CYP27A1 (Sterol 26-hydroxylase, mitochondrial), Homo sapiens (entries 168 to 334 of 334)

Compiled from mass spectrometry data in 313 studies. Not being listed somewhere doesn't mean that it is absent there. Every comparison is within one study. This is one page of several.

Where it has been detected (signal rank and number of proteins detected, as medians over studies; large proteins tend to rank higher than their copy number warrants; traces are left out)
- tonsil  rank 3300 of 5000 (1 study)
- tumor  rank 3700 of 6200 (1 study)
- lung endothelial cells  rank 4400 of 8500 (1 study)
- HFFF-TERT fibroblasts (Homo sapiens with human cytomegalovirus)  rank 4100 of 7300 (1 study)
- HFFF2 cells  rank 4000 of 6700 (1 study)
- right atrium  rank 3500 of 5300 (1 study)
- cardiac endothelial cells  rank 4400 of 8400 (1 study)
- umbilical vein endothelial cells  rank 3900 of 6300 (2 studies, 3700 to 4000)
- left atrium  rank 3600 of 5300 (1 study)
- exocrine pancreas parenchyma  rank 3800 of 5900 (1 study)
- iPSC-derived midbrain progenitor cells  rank 4100 of 6700 (1 study)
- PNT1A cells  rank 3700 of 5300 (1 study)
- astrocytes  rank 3800 of 5600 (1 study)
- cerebral organoids  rank 4200 of 6900 (2 studies, 3900 to 4600)
- colorectal cancer organoids  rank 4000 of 6200 (1 study)
- sperm  rank 4100 of 6300 (2 studies, 2600 to 5500)
- kidney tubular epithelial cells  rank 5000 of 9200 (1 study)
- HUVEC  rank 4900 of 8900 (2 studies, 4500 to 5400)
- MIA PaCa-2 cells  rank 4900 of 8600 (1 study)
- SNU-423 cells  rank 4300 of 6600 (1 study)
- ovarian tumor  rank 4600 of 7300 (3 studies, 3600 to 4700)
- colon organoids  rank 4600 of 7400 (1 study)
- MelJuSo cells  rank 4400 of 6700 (1 study)
- aortic endothelial cells  rank 5100 of 8600 (1 study)
- exocrine pancreas  rank 4600 of 6700 (1 study)
- embryonic stem cells  rank 4800 of 7200 (1 study)
- BT-549 cells  rank 4700 of 7000 (1 study)
- induced pluripotent stem cells  rank 4900 of 7500 (2 studies, 4700 to 5100)
- brain endothelial cells  rank 5200 of 8500 (1 study)
- urothelial cells  rank 5100 of 7500 (1 study)
- blood outgrowth endothelial cells  rank 5700 of 8300 (1 study)
- HCT116 cells  rank 7000 of 11000 (1 study)
- LS180 cells  rank 7400 of 11000 (1 study)

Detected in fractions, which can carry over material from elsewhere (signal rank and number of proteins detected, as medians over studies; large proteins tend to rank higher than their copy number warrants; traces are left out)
- liver, low-speed pellet  rank 170 of 3600 (1 study)
- retinal pigment epithelium, mitochondria-enriched fraction  rank 260 of 4100 (1 study)
- liver, microsomes  rank 270 of 3800 (1 study)
- liver, RIPA-insoluble fraction  rank 300 of 1600 (1 study)
- kidney tubulointerstitium, extracellular matrix-enriched fraction  rank 360 of 1500 (1 study)
- Caco-2 cells, membranes  rank 590 of 2600 (1 study)
- metastatic melanoma tissue, extracellular vesicles  rank 1400 of 6000 (1 study)

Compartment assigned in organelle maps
- mitochondrion  NCI-H1568 cells, NCI-H1975 cells, NCI-H2009 cells, MRC-5 cells, fibroblasts, liver

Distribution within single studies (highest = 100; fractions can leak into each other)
- skin cancer cell lines 100, liver cancer cell lines 62, pleura cancer cell lines 34, thyroid cancer cells 32, down to urinary tract cancer cells 12
- HCC1569 cells 100, HCC1187 cells 68, HCC1937 cells 61, BT-549 cells 33, down to MCF7 cells 22
- HCC38 cells 100, MDA-MB-157 cells 56, HCC1143 cells 40, CAL-51 cells 20, down to MCF7 cells 15
- MDA-MB-468 cells 100, HCC1937 cells 39, MDA-MB-231 cells 23, BT-549 cells 16, down to HCC2157 cells 13
- hepatocytes 100, Kupffer cells 7, liver sinusoidal endothelial cells 1, hepatic stellate cells 1
- SK-MEL-3 cells 100, SH-4 cells 98, SK-MEL-1 cells 78, G-361 cells 34, down to A375 cells 16
- Caco-2 cells membranes 100
- stromal vascular fraction 100, white adipose tissue 44, adipocytes 40
- HepG2 cells 100, HuH-6 cells 38, Hep3B cells 36, HuH-1 cells 27, down to HLE cells 3
- SK-MEL-2 cells 100, LPS141 cells 28, BLM cells 12
- HepG2 cells 100, Huh-6 cells 38, Hep3B cells 36, HuH-1 cells 27, down to HLE cells 3
- NOMO-1 cells 100, K562 cells 1
- fractions of MDA-MB-231 cells: motile vesicles 100, blebbisomes 79, large extracellular vesicles 15

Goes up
- SARS-CoV-2 infection vs mock, in primary human brain astrocytes cultured from healthy cortical tissue: 1.6× (n=3)
- HIV-1 and SARS-CoV-2 co-infection vs mock, in primary human brain astrocytes cultured from healthy cortical tissue: 1.7× (n=3)
- adipogenic differentiation (14 days) vs undifferentiated, in human bone marrow-derived mesenchymal stromal cells expanded in culture: 5.1× (n=5)
- differentiated cells vs stem cells, in differentiated epithelial cells of human colon organoids grown in vitro vs stem cells of human colon organoids grown in vitro: 1.9× (n=3)
- conversion into adipocyte-like cells vs non-converted fibroblasts, in normal human dermal fibroblasts cultured in vitro: 13× (n=6)
- SMARCA4 knockdown vs control, in human HDMB03 Group 3 medulloblastoma cells: 2× (n=4)
- replicative senescent vs proliferative, in NP-40-insoluble fraction of human IMR90 lung fibroblasts: 1.8× (n=4)
- replicative senescent vs proliferative, both ATP-supplemented, in NP-40-insoluble fraction of human IMR90 lung fibroblasts: 1.9× (n=4)
- replicative senescent vs proliferative, in NP-40-soluble fraction of human IMR90 lung fibroblasts: 1.6× (n=4)
- replicative senescent vs proliferative, both ATP-supplemented, in NP-40-soluble fraction of human IMR90 lung fibroblasts: 1.5× (n=4)
- replicative senescent vs proliferative, in total lysate of human IMR90 lung fibroblasts: 1.7× (n=4)
- DMAG-17 (3 days) vs untreated, in proliferative early-passage human IMR90 lung fibroblasts: 1.6× (n=3)
- serum starvation (0.01% FBS, 1 day) vs complete medium, in proliferative early-passage human IMR90 lung fibroblasts: 2× (n=3)
- replicative senescent vs proliferative cells, in human IMR90 lung fibroblasts: 1.7× (n=4)
- day 1 vs day 0 of neuronal differentiation, in H9 human embryonic stem cells differentiating into induced neurons by NGN2 induction: 1.3× (n=2)
- day 17 of differentiation vs day 0, in human induced pluripotent stem cells differentiated into keratinocytes in culture: 3.1× (n=5)
- 1000 nM PTN vs untreated, in human iPSC-derived microglia-like cells: 2.2× (n=4)
- day 4 of differentiation vs day 0 iPSCs, in human Ff-I01 iPSCs differentiated into hepatocyte-like cells in 2D culture: 3.8× (n=2)
- day 7 of differentiation vs day 0 iPSCs, in human Ff-I01 iPSCs differentiated into hepatocyte-like cells in 2D culture: 6.2× (n=3)
- day 9 of differentiation vs day 0 iPSCs, in human Ff-I01 iPSCs differentiated into hepatocyte-like cells in 2D culture: 5.8× (n=3)
- day 11 of differentiation vs day 0 iPSCs, in human Ff-I01 iPSCs differentiated into hepatocyte-like cells in 2D culture: 9× (n=3); this study has 3 more such comparisons
- basal-out suspension culture vs Matrigel culture, both in differentiation medium for 6 days, in human jejunal enteroids derived from adult stem cells: 12× (n=4)
- apical-out suspension culture vs Matrigel culture, both in differentiation medium for 6 days, in human jejunal enteroids derived from adult stem cells: 57× (n=4)
- pitavastatin (24 h) vs DMSO, in BRAF-inhibitor resistant cells, in human K029A melanoma cells: 1.6× (n=3)
- differentiation day 1 (24 h) vs proliferating myoblasts (day -1), in immortalized human KM155C25 skeletal muscle satellite cells: 1.7× (n=3)
- differentiation day 2 (48 h) vs proliferating myoblasts (day -1), in immortalized human KM155C25 skeletal muscle satellite cells: 1.8× (n=3)
- differentiation day 3 (72 h) vs proliferating myoblasts (day -1), in immortalized human KM155C25 skeletal muscle satellite cells: 1.8× (n=3)
- differentiation day 4 (96 h) vs proliferating myoblasts (day -1), in immortalized human KM155C25 skeletal muscle satellite cells: 1.7× (n=3)
- hepatocellular carcinoma vs intrahepatic cholangiocarcinoma on normal liver, in fresh-frozen tumour tissue from patients with liver or bile duct cancers: 12× (n=6)
- M1 macrophages vs monocytes, in monocyte-derived myeloid cells from healthy human blood donors vs monocytes from healthy human blood donors: 170× (n=3)
- M2 macrophages vs monocytes, in monocyte-derived myeloid cells from healthy human blood donors vs monocytes from healthy human blood donors: 160× (n=3)
- CD44 siRNA knockdown vs control, in human MDA-MB-231 breast cancer cells: 1.3× (n=3)
- CAF-induced MDSC vs immature dendritic cells, in monocyte-derived myeloid cells from healthy human blood donors: 12× (n=3)
- IGF1 supplementation vs none, day 5 of differentiation, in primary human myotubes differentiated in culture from skeletal muscle myoblasts in serum-free medium: 4.2× (n=4)
- IGF1 supplementation vs none, day 7 of differentiation, in primary human myotubes differentiated in culture from skeletal muscle myoblasts in serum-free medium: 4.5× (n=4)
- ONECUT2 induction with doxycycline vs uninduced, in human NCI-H510 small cell lung cancer cells with doxycycline-inducible ONECUT2: 2.8× (n=4)
- RMC-7977 (168 h) vs DMSO, in human PANC-1 pancreatic cancer cells: 3.1× (n=3)
- SW620 vs SW480 cells, in human SW620 colorectal adenocarcinoma cells vs human SW480 colorectal adenocarcinoma cells: 1.7× (n=3)
- Pladienolide B (1.5 nM, 48 h) vs untreated, in human SW620 colorectal adenocarcinoma cells: 1.4× (n=3)
- semantic dementia vs non-demented controls, in laser-microdissected grey matter of temporal cortex from human post-mortem brain: 1.6× (n=22)
- 100 mM ethanol for 48 h vs untreated, in human VL-17A cells (HepG2 derivative overexpressing alcohol dehydrogenase and CYP2E1): 1.7× (n=5)

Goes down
- osteogenic induction for 14 days vs growth medium (day 0), mock control cells, in human ASC/TERT1 adipose-derived mesenchymal stem cells carrying an empty vector: 3.8× (n=3)
- TNFa-mix vs untreated, in human Caco-2 cells: 1.7× (n=6)
- SARS-CoV-2 infection (24 h) vs mock, in human Calu-3 cells: 1.5× (n=3)
- ancestral SARS-CoV-2 (3 days) vs not infected, in human Calu-3 lung adenocarcinoma cells: 1.4× (n=3)
- alpha variant SARS-CoV-2 (3 days) vs not infected, in human Calu-3 lung adenocarcinoma cells: 1.6× (n=3)
- ancestral SARS-CoV-2 (7 days) vs UV-inactivated ancestral virus, in human Calu-3 lung adenocarcinoma cells: 1.5× (n=3)
- ancestral SARS-CoV-2 (7 days) vs not infected, in human Calu-3 lung adenocarcinoma cells: 1.5× (n=3)
- alpha variant SARS-CoV-2 (7 days) vs not infected, in human Calu-3 lung adenocarcinoma cells: 1.8× (n=3)
- 1% O2 for 24 h then 24 h normoxia vs healthy normoxia, in choroid plexus organoids grown from a human stem cell line: 4.1× (n=9)
- primary colorectal carcinoma vs normal adjacent mucosa, in colon tissue of patients with metastatic colorectal cancer: 2.4× (n=4)
- colorectal cancer tumor vs adjacent normal tissue, in colon tissue from colorectal cancer patients: 1.6× (n=45)
- STIL vs FOXJ1-negative epithelium, in laser-microdissected epithelial cells from human fallopian tube lesions and high-grade serous carcinoma: 2.1× (n=8)
- invasive carcinoma vs FOXJ1-negative epithelium, in laser-microdissected epithelial cells from human fallopian tube lesions and high-grade serous carcinoma: 1.8× (n=6)
- 5 µM FRB44 vs untreated, in patient-derived GNS166 glioma stem cells cultured as adherent neural stem cell cultures: 1.9× (n=4)
- 5 µM FRB56 vs untreated, in patient-derived GNS166 glioma stem cells cultured as adherent neural stem cell cultures: 2.6× (n=4)
- HNF4A DNA-binding domain deletion vs wild type, at day 9, in hepatic progenitor cells (day 9 of differentiation) derived from human embryonic stem cells: 3.2× (n=4)
- HNF4A DNA-binding domain deletion vs wild type, at day 16, in immature hepatocytes (day 16 of differentiation) derived from human embryonic stem cells: quantified only in Day 16 WT (n=4)
- MVA infection (12 h) vs mock-infected, in human HFFF-TERT telomerase-immortalised foreskin fibroblasts: 1.6× (n=2)
- MVA infection (18 h) vs mock-infected, in human HFFF-TERT telomerase-immortalised foreskin fibroblasts: 1.7× (n=2)
- MVA infection with cytosine arabinoside (18 h) vs mock-infected, in human HFFF-TERT telomerase-immortalised foreskin fibroblasts: 1.5× (n=2)
- ulcer edge vs paired non-involved tissue, in ileal biopsies from patients with Crohn's disease: 1.5× (n=8)
- day 4 vs day 0 of neuronal differentiation, in H9 human embryonic stem cells differentiating into induced neurons by NGN2 induction: 2.3× (n=2)
- day 6 vs day 0 of neuronal differentiation, in H9 human embryonic stem cells differentiating into induced neurons by NGN2 induction: 2.1× (n=2)
- iPSC 201B7 vs parental dermal fibroblasts, in human induced pluripotent stem cells 201B7 vs human dermal fibroblasts HDF1388 in culture: 2.4× (n=3)
- Crohn's disease vs healthy control, in intestinal biopsies (ileum or colon) from newly diagnosed, treatment-naive patients and healthy controls: 2.3× (n=67)
- passage 0 vs day 17 of differentiation, in human induced pluripotent stem cells differentiated into keratinocytes in culture: 3.9× (n=5)
- erdafitinib-resistant vs parental, in human JMSU1 bladder cancer cells: 2.2× (n=3)
- chronic BRAF-inhibitor resistant vs parental, both DMSO-treated, in human K029A melanoma cells: 16× (n=3)
- hepatocellular carcinoma tumor vs matched adjacent non-tumor tissue, in liver tissue of hepatocellular carcinoma patients: 2× (n=8)
- lymphocyte-rich hepatocellular carcinoma vs adjacent normal tissue, in formalin-fixed paraffin-embedded liver tissue from patients with hepatocellular carcinoma: 1.8× (n=13)
- severe alcohol-related hepatitis vs healthy liver, in RIPA-soluble protein fraction of human liver tissue: 2.6× (n=11)
- severe alcohol-related hepatitis vs alcohol-related cirrhosis, in RIPA-soluble protein fraction of human liver tissue: 2.2× (n=12)
- lung tumor vs normal tumor-adjacent tissue, in lung tissue of non-small cell lung cancer patients: 1.9× (n=25)
- squamous cell carcinoma vs adenocarcinoma, in early-stage non-small cell lung cancer tumours: 1.4× (n=32)
- WEHI-092 (10 µM, 24 h) vs DMSO, in human MDA-MB-231 breast cancer cells: 1.5× (n=5)
- WEHI-092 (24 h) vs DMSO, in human MDA-MB-231 breast cancer cells: 1.5× (n=5)
- CPYPP (10 µM, 24 h) vs untreated, in human MDA-MB-435 cells: quantified only in control (n=2)
- day 10 vs day 1 of differentiation, without IGF1, in primary human myotubes differentiated in culture from skeletal muscle myoblasts in serum-free medium: quantified only in -IGF1 day 1 (n=4)
- day 10 vs day 1 of differentiation, with IGF1, in primary human myotubes differentiated in culture from skeletal muscle myoblasts in serum-free medium: 7.2× (n=4)
- day 59 duct-like organoids vs day 13 pancreatic progenitors, in pancreatic cells differentiated in vitro from human embryonic stem cell line HUES8: 2.1× (n=3)
- signet ring carcinoma cells vs non-cancerous epithelial cells, in laser-microdissected cells from formalin-fixed prostate tissue of a patient with signet ring cell carcinoma: 5.7× (n=3)
- 12 h after enzymatic dissociation vs undissociated monolayer, in human induced pluripotent stem cell-derived retinal pigment epithelium monolayers: 1.4× (n=3)
- 48 h after enzymatic dissociation vs undissociated monolayer, in human induced pluripotent stem cell-derived retinal pigment epithelium monolayers: 2.1× (n=3)
- rosiglitazone vs DMSO (4 days), in in vitro differentiated human SGBS adipocytes: 2.1× (n=4)
- 10 µM TBBPA vs DMSO (4 days), in in vitro differentiated human SGBS adipocytes: 2.2× (n=4)
- 10 µM TBBPS vs DMSO (4 days), in in vitro differentiated human SGBS adipocytes: 2.4× (n=4)
- 10 µM TCBPS vs DMSO (4 days), in in vitro differentiated human SGBS adipocytes: 2.1× (n=4); this study has 5 more such comparisons
- periprosthetic joint infection vs non-infectious arthroplasty failure, in sonicate fluid from arthroplasty components removed at revision surgery from people: 4.1× (n=24)
- M2-like polarization (IL-4 + IL-13) vs M0 macrophages, in PMA-differentiated human THP-1 macrophages: 1.8× (n=3)
- temozolomide for 10 days vs untreated, in human U251 glioblastoma cells under continuous temozolomide treatment: 1.7× (n=5)
- temozolomide for 21 days vs untreated, in human U251 glioblastoma cells under continuous temozolomide treatment: 3.7× (n=5)
- laminar shear stress vs static, in human umbilical vein endothelial cells (HUVEC) cultured under flow or static conditions: 2.3× (n=4)
- oscillatory shear stress vs static, in human umbilical vein endothelial cells (HUVEC) cultured under flow or static conditions: 1.6× (n=4)
- reconditioning with whole blood vs decellularized, in tissue-engineered human veins: 1.6× (n=15)

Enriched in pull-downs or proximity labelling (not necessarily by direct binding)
- VU439 probe vs vehicle (DMSO), in streptavidin-enriched cross-linked proteins from doxycycline-inducible human CFBE41o- bronchial epithelial cells expressing F508del CFTR: quantified only in Probe (n=4)
- x-alk-IAA probe with UV vs DMSO vehicle, in neutravidin pull-downs of clicked probe-labeled proteins from human epithelial cancer cells: quantified only in x-alk-IAA UV (n=4)
- BRG1 immunoprecipitation vs IgG control, in nuclear extracts of human embryonic stem cell-derived retinal pigmented epithelium (hES-RPE) cells: quantified only in BRG1 IP (n=3)
- HA-tagged IGF2BP2 pull-down vs empty-vector control pull-down, Zika virus-infected, in anti-HA pull-downs from human Huh7.5 hepatoma cells: quantified only in IGF2BP2 ZIKV (n=5)
- mEGFP-SEC22B pull-down vs mEGFP alone pull-down, in GFP-Trap pull-downs from lentivirally transduced human HUVECs: quantified only in SEC22B-GFP (n=3)
- galectin-9 IP vs isotype IgG IP, in anti-galectin-9 immunoprecipitates from human monocyte-derived dendritic cells vs anti-IgG isotype control immunoprecipitates from human monocyte-derived dendritic cells: quantified only in Gal9 IP (n=3)
- 3D spheres enriched for cancer stem cells vs adherent 2D culture, in primary high-grade serous ovarian cancer cells derived from patient ascites and cultured ex vivo: 1.9× (n=10)
- OB-b3 probe (1 µM) vs null probe (20 µM), in biotin-azide Neutravidin pull-downs of photo-crosslinked probe-labelled proteins from human SJSA-1 cells: quantified only in OB-b3 probe (n=4)
- OB-b3 probe vs parent compound OB-b alone, in streptavidin-type (NeutrAvidin) enrichment of probe-labelled proteins from human SJSA-1 cells: quantified only in probe (n=4)

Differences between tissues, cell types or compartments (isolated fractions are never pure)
- primary adipocytes vs stromal vascular fraction, in Homo sapiens: 2.6× lower (n=7)
- blood outgrowth endothelial cells vs umbilical vein endothelial cells, both untreated, in Homo sapiens: 1.7× lower (n=3)
- epithelium overlying fibroblastic foci vs IPF alveoli, in laser-capture microdissected formalin-fixed lung tissue from humans: 2.3× higher (n=11)
- FOXJ1-positive vs FOXJ1-negative epithelium, in laser-microdissected epithelial cells from human fallopian tube lesions and high-grade serous carcinoma: 2.5× higher (n=25)
- fibroblastic foci vs IPF alveoli, in laser-capture microdissected formalin-fixed lung tissue from humans: 5.2× lower (n=12)
- hepatic stellate cells vs hepatocytes, in Homo sapiens: 91× lower (n=3)
- liver sinusoidal endothelial cells vs hepatocytes, in Homo sapiens: 150× lower (n=3)
- islets vs exocrine tissue, non-pregnant, in Homo sapiens: 2.9× higher (n=6)
- whole adipose tissue vs stromal vascular fraction, in Homo sapiens: 2.2× lower (n=7)